cnpy4 – Protein canopy 4 in Danio rerio

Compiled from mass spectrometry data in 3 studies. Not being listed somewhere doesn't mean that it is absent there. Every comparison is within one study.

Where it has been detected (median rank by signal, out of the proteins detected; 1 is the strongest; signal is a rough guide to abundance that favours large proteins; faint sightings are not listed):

• larval trunk; #3000 of 5700 (1 study)
• atrium; #3200 of 5300 (1 study)
• ventricle; #3200 of 5000 (1 study)
• sperm; #3200 of 4700 (1 study)